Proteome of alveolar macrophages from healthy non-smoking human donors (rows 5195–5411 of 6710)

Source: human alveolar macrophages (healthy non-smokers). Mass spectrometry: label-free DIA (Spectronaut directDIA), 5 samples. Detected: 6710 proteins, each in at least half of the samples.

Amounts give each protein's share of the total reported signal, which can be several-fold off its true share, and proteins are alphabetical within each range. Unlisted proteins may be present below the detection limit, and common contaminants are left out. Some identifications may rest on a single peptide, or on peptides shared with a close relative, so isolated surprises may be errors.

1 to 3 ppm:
* Protein AAR2 homolog (AAR2)
* Phospholipid-transporting ATPase ABCA1 (ABCA1)
* Protein ABHD13 (ABHD13)
* Uncharacterized aarF domain-containing protein kinase 5 (ADCK5)
* Aryl hydrocarbon receptor (AHR)
* A-kinase anchor protein 17A (AKAP17A)
* Proline-rich AKT1 substrate 1 (AKT1S1)
* Anaphase-promoting complex subunit 4 (ANAPC4)
* Ankyrin repeat domain-containing protein 22 (ANKRD22)
* Anoctamin-8 (ANO8)
* AP-1 complex-associated regulatory protein (AP1AR)
* AP-4 complex subunit epsilon-1 (AP4E1)
* AP-4 complex subunit sigma-1 (AP4S1)
* Serum amyloid P-component (APCS)
* Gamma-secretase subunit APH-1B (APH1B)
* Ankyrin repeat and SOCS box protein 15 (ASB15)
* Probable bifunctional dTTP/UTP pyrophosphatase/methyltransferase protein (ASMTL)
* Autophagy-related protein 16-1 (ATG16L1)
* Cysteine protease ATG4B (ATG4B)
* Beta-1,4-galactosyltransferase 7 (B4GALT7)
* BAG family molecular chaperone regulator 3 (BAG3)
* Biorientation of chromosomes in cell division protein 1-like 1 (BOD1L1)
* Uncharacterized protein C11orf98 (C11orf98)
* UPF0235 protein C15orf40 (C15orf40)
* Glycoprotein-N-acetylgalactosamine 3-beta-galactosyltransferase 1 (C1GALT1)
* CDK5 and ABL1 enzyme substrate 1 (CABLES1)
* Caspase recruitment domain-containing protein 8 (CARD8)
* C-C chemokine receptor type 1 (CCR1)
* Centrosomal protein of 170 kDa protein B (CEP170B)
* Coiled-coil-helix-coiled-coil-helix domain-containing protein 7 (CHCHD7)
* Protein CLEC16A (CLEC16A)
* Centriolin (CNTRL)
* Copine-6 (CPNE6)
* Complement receptor type 1 (CR1)
* Granulocyte-macrophage colony-stimulating factor receptor subunit alpha (CSF2RA)
* Lysosomal membrane ascorbate-dependent ferrireductase CYB561A3 (CYB561A3)
* Ubiquitin carboxyl-terminal hydrolase CYLD (CYLD)
* mRNA-decapping enzyme 1A (DCP1A)
* dCTP pyrophosphatase 1 (DCTPP1)
* ATP-dependent RNA helicase DDX19A (DDX19A)
* Probable ATP-dependent RNA helicase DDX28 (DDX28)
* Dehydrodolichyl diphosphate synthase complex subunit DHDDS (DHDDS)
* ATP-dependent RNA helicase DHX58 (DHX58)
* Disks large homolog 1 (DLG1)
* DNA methyltransferase 1-associated protein 1 (DMAP1)
* Dynein axonemal assembly factor 5 (DNAAF5)
* DnaJ homolog subfamily C member 2 (DNAJC2)
* Deoxyribonuclease-1 (DNASE1)
* Protein C-mannosyl-transferase DPY19L3 (DPY19L3)
* Dermatan-sulfate epimerase (DSE)
* Dual specificity tyrosine-phosphorylation-regulated kinase 1A (DYRK1A)
* EGF-containing fibulin-like extracellular matrix protein 1 (EFEMP1)
* EF-hand domain-containing family member C2 (EFHC2)
* Etoposide-induced protein 2.4 homolog (EI24)
* Eukaryotic translation initiation factor 2D (EIF2D)
* Epsin-2 (EPN2)
* ELKS/Rab6-interacting/CAST family member 1 (ERC1)
* Nuclease EXOG, mitochondrial (EXOG)
* Exosome complex component RRP43 (EXOSC8)
* FAS-associated death domain protein (FADD)
* Protein NOXP20 (FAM114A1)
* Protein FAM89A (FAM89A)
* F-box/WD repeat-containing protein 11 (FBXW11)
* Fucose-1-phosphate guanylyltransferase (FPGT)
* FERM domain-containing protein 4A (FRMD4A)
* Gamma-aminobutyric acid receptor-associated protein (GABARAP)
* Golgi reassembly-stacking protein 1 (GORASP1)
* G patch domain-containing protein 8 (GPATCH8)
* Gasdermin-E (GSDME)
* General transcription factor IIE subunit 1 (GTF2E1)
* Guanosine-3',5'-bis(diphosphate) 3'-pyrophosphohydrolase MESH1 (HDDC3)
* E3 ISG15--protein ligase HERC5 (HERC5)
* Hepatocyte growth factor (HGF)
* BLOC-3 complex member HPS1 (HPS1)
* 11-beta-hydroxysteroid dehydrogenase 1 (HSD11B1)
* 3 beta-hydroxysteroid dehydrogenase type 7 (HSD3B7)
* Interferon-induced transmembrane protein 3 (IFITM3)
* Intraflagellar transport protein 172 homolog (IFT172)
* Insulin-like growth factor-binding protein 3 (IGFBP3)
* Immunoglobulin kappa variable 1D-33 (IGKV1D-33/IGKV1-33)
* Immunoglobulin lambda variable 1-47 (IGLV1-47)
* Cytokine receptor common subunit gamma (IL2RG)
* U3 small nucleolar ribonucleoprotein protein IMP4 (IMP4)
* Integrator complex subunit 2 (INTS2)
* Iron-responsive element-binding protein 2 (IREB2)
* E3 ubiquitin-protein ligase KCMF1 (KCMF1)
* Dyslexia-associated protein KIAA0319-like protein (KIAA0319L)
* KIF-binding protein (KIFBP)
* Kinesin light chain 3 (KLC3)
* EKC/KEOPS complex subunit LAGE3 (LAGE3)
* Laminin subunit beta-2 (LAMB2)
* Laminin subunit gamma-1 (LAMC1)
* Leptin receptor gene-related protein (LEPROT)
* Leptin receptor overlapping transcript-like 1 (LEPROTL1)
* DNA ligase 4 (LIG4)
* Apolipoprotein(a) (LPA)
* Leucine-rich repeat-containing protein 45 (LRRC45)
* Melanoma-associated antigen D2 (MAGED2)
* Alpha-mannosidase 2x (MAN2A2)
* Microtubule-associated protein 1 light chain 3 beta 2 (MAP1LC3B2/MAP1LC3B)
* Mitogen-activated protein kinase 4 (MAPK4)
* MAP/microtubule affinity-regulating kinase 3 (MARK3)
* Nuclear protein MDM1 (MDM1)
* eEF1A lysine and N-terminal methyltransferase (METTL13)
* Molybdate-anion transporter (MFSD5)
* Maltase-glucoamylase (MGAM)
* Protein ENL (MLLT1)
* CDK-activating kinase assembly factor MAT1 (MNAT1)
* Motile sperm domain-containing protein 1 (MOSPD1)
* Metastasis-associated protein MTA1 (MTA1)
* NADH dehydrogenase (ubiquinone) complex I, assembly factor 6 (NDUFAF6)
* Nectin-2 (NECTIN2)
* Sialidase-3 (NEU3)
* Neurofibromin (NF1)
* Nuclear factor 1 C-type (NFIC)
* NACHT, LRR and PYD domains-containing protein 2 (NLRP2)
* 60S ribosomal export protein NMD3 (NMD3)
* U3 small nucleolar RNA-associated protein NOL7 (NOL7)
* 8-oxo-dGDP phosphatase NUDT18 (NUDT18)
* OCIA domain-containing protein 2 (OCIAD2)
* ORM1-like protein 1 (ORMDL1)
* [Pyruvate dehydrogenase (acetyl-transferring)] kinase isozyme 2, mitochondrial (PDK2)
* Plasmanylethanolamine desaturase 1 (PEDS1)
* Protein pelota homolog (PELO)
* PHD finger protein 6 (PHF6)
* E3 SUMO-protein ligase PIAS1 (PIAS1)
* Phosphatidylinositol 4-phosphate 3-kinase C2 domain-containing subunit alpha (PIK3C2A)
* Plakophilin-1 (PKP1)
* Cytosolic phospholipase A2 gamma (PLA2G4C)
* Paraneoplastic antigen Ma3 (PNMA3)
* Centrosomal protein POC5 (POC5)
* DNA-directed RNA polymerase I subunit RPA1 (POLR1A)
* Peroxisome proliferator-activated receptor delta (PPARD)
* Serine/threonine-protein phosphatase 6 regulatory subunit 2 (PPP6R2)
* Salivary acidic proline-rich phosphoprotein 1/2 (PRH1)
* Protein kinase C alpha type (PRKCA)
* Prostasin (PRSS8)
* Pseudouridine-5'-phosphatase (PUDP)
* Peroxisomal membrane protein 4 (PXMP4)
* Rab GTPase-activating protein 1-like (RABGAP1L)
* Guanine nucleotide exchange factor MSS4 (RABIF)
* Ran-binding protein 6 (RANBP6)
* Ras GTPase-activating protein 2 (RASA2)
* Ras GTPase-activating protein 4 (RASA4)
* RAS protein activator like-3 (RASAL3)
* RNA-binding protein 5 (RBM5)
* Receptor expression-enhancing protein 6 (REEP6)
* Replication factor C subunit 5 (RFC5)
* E3 ubiquitin-protein ligase RNF14 (RNF14)
* RING-box protein 2 (RNF7)
* Ribonuclease P protein subunit p25 (RPP25)
* Ras-related GTP-binding protein D (RRAGD)
* Protein S100-A16 (S100A16)
* Splicing factor, arginine/serine-rich 19 (SCAF1)
* Succinate dehydrogenase assembly factor 2, mitochondrial (SDHAF2)
* Succinate dehydrogenase assembly factor 4, mitochondrial (SDHAF4)
* O-phosphoseryl-tRNA(Sec) selenium transferase (SEPSECS)
* Septin-4 (SEPTIN4)
* Solute carrier family 23 member 2 (SLC23A2)
* Solute carrier family 25 member 36 (SLC25A36)
* Sodium-independent sulfate anion transporter (SLC26A11)
* CMP-sialic acid transporter (SLC35A1)
* Glucose-6-phosphate exchanger SLC37A2 (SLC37A2)
* Neutral amino acid transporter 9 (SLC38A9)
* Equilibrative nucleobase transporter 1 (SLC43A3)
* Sugar transporter SWEET1 (SLC50A1)
* SWI/SNF complex subunit SMARCC1 (SMARCC1)
* Protein-lysine N-trimethyltransferase SMYD5 (SMYD5)
* Sorting nexin-10 (SNX10)
* Son of sevenless homolog 1 (SOS1)
* Spermatogenesis-associated protein 6 (SPATA6)
* Serglycin (SRGN)
* SRSF protein kinase 1 (SRPK1)
* SRSF protein kinase 2 (SRPK2)
* Alpha-N-acetylgalactosaminide alpha-2,6-sialyltransferase 2 (ST6GALNAC2)
* Stonin-1 (STON1)
* Transcription elongation factor SPT4 (SUPT4H1)
* Synaptojanin-1 (SYNJ1)
* Transcription initiation factor TFIID subunit 6 (TAF6)
* TRAF family member-associated NF-kappa-B activator (TANK)
* TBC1 domain family member 1 (TBC1D1)
* Tektin-1 (TEKT1)
* Telomeric repeat-binding factor 2-interacting protein 1 (TERF2IP)
* tRNA (guanine(6)-N(2))-methyltransferase THUMP3 (THUMPD3)
* Mitochondrial import inner membrane translocase subunit Tim17-A (TIMM17A)
* Delta(14)-sterol reductase TM7SF2 (TM7SF2)
* Transmembrane channel-like protein 6 (TMC6)
* Transmembrane and coiled-coil domain-containing protein 3 (TMCO3)
* Transmembrane and coiled-coil domain-containing protein 4 (TMCO4)
* Transmembrane protein 106A (TMEM106A)
* Transmembrane protein 120B (TMEM120B)
* Modulator of macroautophagy TMEM150B (TMEM150B)
* Transmembrane protein 161A (TMEM161A)
* Membralin (TMEM259)
* Transmembrane protein 50B (TMEM50B)
* Tropomodulin-2 (TMOD2)
* Tumor necrosis factor alpha-induced protein 3 (TNFAIP3)
* Tumor necrosis factor ligand superfamily member 12 (TNFSF12/TNFSF13)
* TRAF2 and NCK-interacting protein kinase (TNIK)
* 182 kDa tankyrase-1-binding protein (TNKS1BP1)
* TOX high mobility group box family member 4 (TOX4)
* Hamartin (TSC1)
* Protein tweety homolog 3 (TTYH3)
* Thioredoxin domain-containing protein 9 (TXNDC9)
* Ubiquilin-4 (UBQLN4)
* E3 ubiquitin-protein ligase UBR2 (UBR2)
* UBX domain-containing protein 11 (UBXN11)
* Ubiquinol-cytochrome c reductase complex assembly factor 5 (UQCC5)
* Ubiquitin carboxyl-terminal hydrolase 12 (USP12)
* Ubiquitin carboxyl-terminal hydrolase 3 (USP3)
* Ubiquitin carboxyl-terminal hydrolase 33 (USP33)
* WD repeat-containing protein 47 (WDR47)
* Protein wntless homolog (WLS)
* Protein yippee-like 5 (YPEL5)
* Palmitoyltransferase ZDHHC13 (ZDHHC13)
* Probable palmitoyltransferase ZDHHC24 (ZDHHC24)
* Zinc finger matrin-type protein 2 (ZMAT2)